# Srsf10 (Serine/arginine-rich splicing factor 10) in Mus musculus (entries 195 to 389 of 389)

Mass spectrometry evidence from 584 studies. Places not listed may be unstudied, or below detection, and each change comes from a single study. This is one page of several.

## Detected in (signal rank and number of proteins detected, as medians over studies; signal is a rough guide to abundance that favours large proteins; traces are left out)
- hippocampal neurons; #2300 of 7300 (2 studies, 2200 to 2400)
- cerebral cortex; #2100 of 6300 (11 studies, middle half 1300 to 2900)
- granulosa cells; #1500 of 3200 (1 study)
- glomerular endothelial cells; #1700 of 4000 (1 study)
- preosteoclasts; #2000 of 5600 (1 study)
- brain endothelial cells; #2000 of 5500 (3 studies, 1100 to 2600)
- hypothalamus; #2300 of 7100 (3 studies, 2200 to 2400)
- calvarial osteoblasts; #1900 of 4800 (1 study)
- lung tumor; #2000 of 5000 (2 studies, 1100 to 2800)
- osteoclasts; #1600 of 3400 (1 study)
- alveolar macrophages; #1800 of 4000 (1 study)
- spinal cord neural stem cells; #2100 of 5400 (1 study)
- peritoneal mast cells; #1900 of 4700 (1 study)
- frontal cortex; #2100 of 5400 (2 studies)
- tibialis anterior muscle; #1600 of 3000 (1 study)
- gonadal white adipocytes; #2500 of 7600 (1 study)
- bone marrow-derived dendritic cells; #1600 of 3200 (1 study)
- colon epithelium (Mus musculus with Citrobacter rodentium); #2300 of 6300 (1 study)
- hippocampal graft (Homo sapiens with Mus musculus); #2500 of 7600 (1 study)
- adipose tissue; #2300 of 6500 (1 study)
- aorta; #2000 of 4800 (1 study)
- cortico-hippocampal neurons; #1800 of 4000 (1 study)
- subcutaneous white adipose tissue; #2300 of 6100 (3 studies, 2100 to 3800)
- subcutaneous adipose tissue; #2300 of 6200 (2 studies, 2000 to 2600)
- alveolar type 2 cells; #1800 of 3700 (1 study)
- small intestine epithelium; #1900 of 4200 (2 studies, 1200 to 2600)
- gastric epithelial cells; #2000 of 4400 (1 study)
- calvaria; #2000 of 4600 (1 study)
- thoracic aorta; #2700 of 7900 (1 study)
- heart left ventricle; #1900 of 4000 (2 studies, 1200 to 2600)
- Hoxb8-derived macrophages; #2200 of 5100 (2 studies, 1700 to 2700)
- inhibitory forebrain neurons; #1900 of 3800 (1 study)
- bone marrow monocytes; #2000 of 4100 (1 study)
- kidney tubules; #2400 of 6100 (2 studies, 2300 to 2500)
- lymph node fibroblastic reticular cells; #1600 of 2800 (1 study)
- thalamus; #2900 of 8800 (1 study)
- olfactory bulb; #1900 of 3600 (3 studies, 1500 to 1900)
- brain; #2400 of 6000 (29 studies, middle half 1800 to 3000)
- colon epithelial cells; #2400 of 5800 (4 studies, 1500 to 3000)
- liver; #2300 of 5400 (58 studies, middle half 1900 to 2900)
- blood basophils; #1900 of 3700 (1 study)
- sciatic nerve; #2100 of 4500 (5 studies, 2100 to 4400)
- diaphragm; #2500 of 6100 (1 study)
- hippocampus; #2400 of 5400 (20 studies, middle half 1700 to 2600)
- pluripotent stem cells; #2700 of 7000 (1 study)
- kidney; #2500 of 5800 (17 studies, middle half 1800 to 2900)
- brown adipose tissue; #2400 of 5300 (6 studies, 1600 to 2900)
- glomeruli; #3200 of 9700 (1 study)
- NCU10K cells; #2000 of 3600 (1 study)
- cardiomyocytes; #2500 of 5800 (2 studies, 1900 to 3100)
- paw skin; #2800 of 6900 (2 studies, 1900 to 3600)
- reprogrammed hepatocytes; #2100 of 3800 (1 study)
- pericytes; #2400 of 5000 (1 study)
- epididymal white adipose tissue; #2600 of 6200 (3 studies, 2100 to 3900)
- heart; #2300 of 4900 (12 studies, middle half 1900 to 2600)
- skeletal muscle; #2500 of 5600 (4 studies, 1300 to 4900)
- B16-F10 cells; #2900 of 7400 (1 study)
- lymph node T cells; #2900 of 7000 (1 study)
- primary hepatocytes; #2400 of 4900 (2 studies, 1500 to 3400)
- right ventricle; #2500 of 4800 (2 studies, 2100 to 2800)
- cortex; #2300 of 4200 (1 study)
- embryo head; #3100 of 7400 (1 study)
- KP-1 cells; #2200 of 3600 (1 study)
- striatum; #3100 of 6500 (5 studies, 2500 to 4000)
- midbrain; #2800 of 5100 (1 study)
- late 2-cell embryo; #2800 of 5200 (2 studies, 2400 to 3200)
- LLC cells; #2900 of 5500 (1 study)
- preMegE bone marrow progenitors; #2600 of 4200 (1 study)
- dorsal root ganglion; #3600 of 7900 (3 studies, 3000 to 3800)
- left ventricle; #2800 of 4800 (3 studies, 2000 to 2800)
- soleus muscle; #2900 of 5000 (3 studies, 2500 to 3300)
- bEnd.3 cells; #3000 of 5300 (2 studies, 2900 to 3100)
- late 1-cell embryo; #3000 of 5200 (2 studies, 2500 to 3600)
- tenocytes; #3300 of 6200 (1 study)
- nucleus accumbens; #3100 of 5400 (1 study)
- MII oocytes; #3100 of 5200 (2 studies, 2800 to 3500)
- prefrontal cortex; #3300 of 5600 (4 studies, 2600 to 3700)
- cecum; #2900 of 4200 (1 study)
- B16 cells; #3700 of 5600 (1 study)
- ML-1 cells; #4700 of 7000 (1 study)

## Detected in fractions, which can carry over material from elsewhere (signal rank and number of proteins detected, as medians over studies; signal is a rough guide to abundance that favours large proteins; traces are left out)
- liver, nucleus; #140 of 2800 (1 study)
- brain, nucleus; #150 of 3100 (1 study)
- iKras PDAC cells, RNA-bound proteins (OOPS interface); #130 of 2200 (1 study)
- Neuro-2a cells, insoluble fraction; #82 of 800 (1 study)
- pachytene/diplotene/diakinesis spermatocytes, chromatin; #170 of 2000 (1 study)
- liver, pericentric heterochromatin; #180 of 2100 (1 study)
- pluripotent stem cells, chromatin; #380 of 5600 (1 study)
- embryonic stem cells, chromatin; #340 of 3400 (6 studies, 96 to 550)
- embryonic stem cells, nucleus; #510 of 5400 (2 studies, 410 to 620)
- early differentiated embryonic stem cells, chromatin; #470 of 4200 (1 study)
- retina outer nuclear layer, outer nuclear layer; #450 of 3200 (1 study)
- forebrain excitatory neurons, nucleus; #380 of 2100 (1 study)
- epiblast stem cells, chromatin; #530 of 4000 (1 study)
- brain, pericentric heterochromatin; #460 of 2800 (1 study)
- embryonic fibroblasts, chromatin gradient fraction 3; #290 of 990 (1 study)
- brain microvessels, microvascular fragments; #980 of 9100 (1 study)
- embryonic fibroblasts, chromatin gradient fraction 2; #450 of 1900 (1 study)
- embryonic stem cells, nuclear extract; #640 of 3800 (1 study)
- leptotene/zygotene spermatocytes, chromatin; #460 of 1700 (1 study)
- embryonic stem cells, mitotic chromosomes; #680 of 3100 (1 study)
- kidney, nuclear extract; #1100 of 7200 (1 study)
- mesothelial cells, membranes; #1000 of 6000 (1 study)
- retina, membranes; #860 of 4200 (1 study)
- liver, nuclear extract; #1200 of 6500 (1 study)
- iKras PDAC cells, OOPS organic phase; #750 of 2600 (1 study)
- hepatic stellate cells, membranes; #970 of 3900 (1 study)
- cortical neuron soma, soma; #1200 of 5800 (1 study)
- bone marrow neutrophils, neutrophil extracellular traps; #1100 of 4600 (1 study)
- bone marrow neutrophils, neutrophil extracellular traps (Mus musculus with SFTS virus); #1100 of 4200 (1 study)
- brown adipocytes, mitochondria; #960 of 3200 (1 study)
- C2C12 cells, nucleus; #1400 of 5800 (1 study)
- small intestinal epithelial cells, membranes; #1500 of 6400 (1 study)
- bone marrow, membranes; #1900 of 8500 (1 study)
- bone marrow, cytoplasm; #1800 of 7300 (1 study)
- lung, nuclear extract; #2100 of 7400 (1 study)

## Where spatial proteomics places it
- nucleus; liver, RAW264.7 cells
- nucleus, non-chromatin; E14TG2a cells

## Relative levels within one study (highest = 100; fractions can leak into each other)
- blastocyst 100, morula 49, 8-cell embryo 37, late 2-cell embryo 29, down to MII oocytes 23
- brain nucleus 100, liver nucleus 89, liver pericentric heterochromatin 76, brain pericentric heterochromatin 16
- microglia 100, cultured microglia 21, BV-2 cells 20
- small intestine 100, liver 85, bone marrow 75, large intestine 74, down to skeletal muscle 23
- paw skin 100, dorsal root ganglion 94, dorsal spinal cord 72, sciatic nerve 44
- fractions of neural stem cells: nucleus 100, cytosol 27, whole 27
- cerebellum 100, olfactory bulb 72, frontal cortex 65, hippocampus 58, down to striatum 49
- fractions of 4T1 cells: small extracellular vesicles 100, 2800 g pellet 39, large extracellular vesicles 28, blebbisomes 20

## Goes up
- blastocyst vs full-grown oocyte [blastocysts from C57BL/6J female x PWK/PhJ male mice, cultured in vitro from 8-cell embryos vs full-grown oocytes of C57BL/6J female mice]: quantified only in Blastocyst (n=2)
- neonatal vs normal-hearing adult [cochleae of male BALB/c mice vs cochleae of adult male BALB/c mice]: quantified only in Neonate (n=3)
- DSS colitis day 80 vs healthy [decellularized extracellular matrix of colon from mice]: 1.5× (n=5)
- 4 weeks high-fat diet then 4 weeks chow vs 8 weeks regular chow [epididymal visceral white adipose tissue of mice]: 1.7× (n=5)
- hypoxia (10% O2) 48 h vs normoxia [mouse HL-1 cardiomyocyte cells]: 1.6× (n=3)
- wild-type Citrobacter rodentium infection vs uninfected [intestinal epithelial cells isolated from the colon of mice]: 1.3× (n=2)
- 4T1 tumor-bearing sham-irradiated vs non-tumor-bearing control [lungs of adult female Balb/c mice]: 3× (n=4)
- IL-4 vs untreated [cultured primary mouse mast cells]: 1.7× (n=4)
- IgE and IL-4 vs untreated [cultured primary mouse mast cells]: 1.8× (n=4)
- osmotic stress (sucrose 450 mosm/L, 24 h) vs control medium, both mock transfected [mouse embryonic fibroblast (MEF) cells]: 1.7× (n=5)
- osmotic stress (sucrose 450 mosm/L, 24 h) vs control medium, both Bpgm knockdown [mouse embryonic fibroblast (MEF) cells]: 1.6× (n=5)
- 4F mini-oocytes (day 21) vs in vivo fully grown oocytes [oocyte-like cells (mini-oocytes) induced in culture from mouse embryonic stem cells vs fully grown oocytes collected from ovaries of mice]: 11× (n=3)
- 8F mini-oocytes (day 21) vs in vivo fully grown oocytes [oocyte-like cells (mini-oocytes) induced in culture from mouse embryonic stem cells vs fully grown oocytes collected from ovaries of mice]: 6.6× (n=3)
- cycloheximide vs control [mouse NIH/3T3 fibroblasts]: 1.7× (n=4)
- Pkp2 conditional knockout vs control [right ventricle of mice]: 1.6× (n=5)
- early diplotene vs late pachytene spermatocytes [sorted male germ cells from mouse testis]: 2.3× (n=3)

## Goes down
- anti-CD40 + IL-4 (40 h) vs naive [B cells purified from lymph nodes of adult C57BL/6 mice]: 1.6× (n=3)
- anti-IgM + anti-CD40 + IL-4 (40 h) vs naive [B cells purified from lymph nodes of adult C57BL/6 mice]: 1.5× (n=3)
- anti-IgM + IL-4 (40 h) vs naive [B cells purified from lymph nodes of adult C57BL/6 mice]: 1.7× (n=3)
- 4 weeks vs 1 week of age [brain of C57BL/6J mice]: 1.6× (n=9)
- Ctu1 knockout vs control, both with 50 nM rapamycin [mouse EPP2 pancreatic cancer cells with doxycycline-induced Cas9]: 1.9× (n=5)
- Elp3 knockout vs control, both with 50 nM rapamycin [mouse EPP2 pancreatic cancer cells with doxycycline-induced Cas9]: 1.9× (n=5)
- 50 nM rapamycin (40 h) vs DMSO in Ctu1 knockout cells [mouse EPP2 pancreatic cancer cells with doxycycline-induced Cas9]: 2× (n=5)
- 50 nM rapamycin (40 h) vs DMSO in Elp3 knockout cells [mouse EPP2 pancreatic cancer cells with doxycycline-induced Cas9]: 1.6× (n=5)
- LPS (24 h) vs untreated [immortalized mouse macrophages (wild type)]: 1.5× (n=3)
- 4-OHT-induced Cdk8 deletion (Cdk8/19 knockout) vs ethanol vehicle [small intestinal organoids from VillinCreER T2 Cdk8 flox/flox Cdk19 knockout mice]: 1.5× (n=3)
- 4 weeks vs 1 week of age [kidney of C57BL/6J mice]: 1.7× (n=10)
- postnatal day 5 vs day 2 [oocytes isolated from mouse ovaries]: 1.7× (n=6)
- postnatal day 15 vs day 10 [oocytes isolated from mouse ovaries]: 3× (n=6)
- 14-week-old vs 4-week-old females [sciatic nerve of C57BL/6J mice]: 1.6× (n=3)

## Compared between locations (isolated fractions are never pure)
- brain capillary fraction vs whole brain lysate [Mus musculus]: 1.9× higher (n=4)
- isolated brain endothelial cells vs full brain tissue [Mus musculus]: 4.6× higher (n=4)
- cerebellum vs frontal cortex [Mus musculus]: 1.5× higher (n=8)
- lung vs liver, ZT7 [Mus musculus nuclear extract]: 1.9× lower (n=3)
- nucleus vs whole cell input [mouse neural stem cells]: 3.7× higher (n=4)
- nucleus vs cytosol [mouse neural stem cells]: 3.6× higher (n=4)
- outer nuclear layer vs photoreceptor segments, in control mice [Mus musculus]: 9× higher (n=6)
- TIS vs parental cell lysate [Mus musculus T-cell blasts]: 5.7× lower (n=3)
- TIS vs parental cell lysate [Mus musculus T-cell blasts]: 33× lower (n=3)
- exosomes vs parental cell lysate [Mus musculus T-cell blasts]: 3.1× lower (n=3)

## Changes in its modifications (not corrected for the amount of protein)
- S106 phosphorylation (Q9R0U0): dexamethasone vs untreated, both insulin-stimulated [mouse 3T3-L1 adipocytes differentiated in culture]: 1.6× higher (n=4)
- S106 phosphorylation (O75494): 4OHT induction of cRAF-ErT2 (2 h) vs non-induced, both with DMSO [Erk1-knockout, Erk2-null mouse embryonic stem cells expressing analogue-sensitive Erk2 Q103A and inducible cRAF-ErT2]: 1.6× lower (n=3)
- S106 phosphorylation (UID47027): 1 Gy X-rays vs unirradiated, 5 min after irradiation [mouse IB10 embryonic stem cells]: 1.8× higher (n=6)
- S106 phosphorylation (UID47027): 0.1 Gy X-rays vs unirradiated, 0.5 h after irradiation [mouse IB10 embryonic stem cells]: 1.7× higher (n=6)
- S106 phosphorylation (UID47027): 0.1 Gy X-rays vs unirradiated, 24 h after irradiation [mouse IB10 embryonic stem cells]: 1.6× higher (n=6)
- S106 phosphorylation (UID47027): 1 Gy X-rays vs unirradiated, 4 h after irradiation, in Xrcc5 (Ku80) knockout cells [Xrcc5 (Ku80) knockout mouse IB10 embryonic stem cells]: 2.3× lower (n=4)
- S131 phosphorylation (Q9R0U0): chronic insulin vs untreated, both insulin-stimulated [mouse 3T3-L1 adipocytes differentiated in culture]: 1.7× higher (n=4)
- S133 phosphorylation (Q9R0U0): chronic insulin vs untreated, both insulin-stimulated [mouse 3T3-L1 adipocytes differentiated in culture]: 1.7× higher (n=4)
- S133 phosphorylation (Q9R0U0): 32 °C vs 37 °C, both in 350 mOsm/l medium [quiescent primary lung fibroblasts from mice, grown to confluence in culture]: 1.5× lower (n=2)
- S156 phosphorylation (Q9R0U0): JAK2 V617F vs wild-type JAK2, both untreated [mouse Ba/F3 pro-B cells expressing JAK2]: 3.2× lower (n=4)
- S156 phosphorylation (Q9R0U0): EPO vs untreated, wild-type JAK2 [mouse Ba/F3 pro-B cells expressing JAK2]: 3.1× lower (n=4)
- S156 and/or S158 and/or S160 phosphorylation (Q9R0U0): 450 mOsm/l medium vs 350 mOsm/l control, both at 37 °C [quiescent primary lung fibroblasts from mice, grown to confluence in culture]: 1.8× higher (n=2)
- S158 phosphorylation (Q9R0U0): JAK2 V617F vs wild-type JAK2, both untreated [mouse Ba/F3 pro-B cells expressing JAK2]: 2.7× lower (n=4)
- S158 phosphorylation (Q9R0U0): EPO vs untreated, wild-type JAK2 [mouse Ba/F3 pro-B cells expressing JAK2]: 2.3× lower (n=4)
- S158 phosphorylation (Q9R0U0): MEK inhibitor vs DMSO [mouse Ba/F3 pro-B cells expressing JAK2 V617F]: 2.4× higher (n=4)
- S158 phosphorylation (Q9R0U0): TrkC D240A;D242A knock-in vs wild type [cortex of 4-6 week-old mice]: 1.5× lower (n=4)
- S160 phosphorylation (Q9R0U0): JAK2 V617F vs wild-type JAK2, both untreated [mouse Ba/F3 pro-B cells expressing JAK2]: 4.3× lower (n=4)
- S160 phosphorylation (Q9R0U0): EPO vs untreated, wild-type JAK2 [mouse Ba/F3 pro-B cells expressing JAK2]: 4.4× lower (n=4)
- S160 phosphorylation (Q9R0U0): MEK inhibitor vs DMSO [mouse Ba/F3 pro-B cells expressing JAK2 V617F]: 2.3× higher (n=4)
- S171 and/or S173 and/or S175 phosphorylation (Q9R0U0): chronic insulin vs untreated, both insulin-stimulated [mouse 3T3-L1 adipocytes differentiated in culture]: 3.2× higher (n=4)
- S23 phosphorylation (Q9R0U0): 32 °C vs 37 °C, both in 350 mOsm/l medium [quiescent primary lung fibroblasts from mice, grown to confluence in culture]: 2.1× lower (n=2)
- S249 and/or S251 phosphorylation (Q9R0U0): JAK2 V617F vs wild-type JAK2, both untreated [mouse Ba/F3 pro-B cells expressing JAK2]: 3.3× lower (n=4)
- S249 and/or S251 phosphorylation (Q9R0U0): EPO vs untreated, wild-type JAK2 [mouse Ba/F3 pro-B cells expressing JAK2]: 1.7× lower (n=4)
- S253 phosphorylation (Q9R0U0): JAK2 V617F vs wild-type JAK2, both untreated [mouse Ba/F3 pro-B cells expressing JAK2]: 3.3× lower (n=4)
- S253 phosphorylation (Q9R0U0): EPO vs untreated, wild-type JAK2 [mouse Ba/F3 pro-B cells expressing JAK2]: 1.7× lower (n=4)
- S253 phosphorylation (O75494): 4OHT induction of cRAF-ErT2 (2 h) vs non-induced, both with DMSO [Erk1-knockout, Erk2-null mouse embryonic stem cells expressing analogue-sensitive Erk2 Q103A and inducible cRAF-ErT2]: 1.6× lower (n=3)
- S256 phosphorylation (Q9R0U0): JAK2 V617F vs wild-type JAK2, both untreated [mouse Ba/F3 pro-B cells expressing JAK2]: 2.8× lower (n=4)
- S256 phosphorylation (Q9R0U0): EPO vs untreated, wild-type JAK2 [mouse Ba/F3 pro-B cells expressing JAK2]: 1.5× lower (n=4)
- S256+S259 phosphorylation (Q9R0U0): TrkC D240A;D242A knock-in vs wild type [cortex of 4-6 week-old mice]: 1.4× lower (n=4)
- T92 phosphorylation (Q9R0U0): HBSS starvation (1 h) vs fed DMEM, in ULK1-re-expressing cells [ULK1/ULK2 double knockout mouse embryonic fibroblasts]: 1.9× lower (n=5)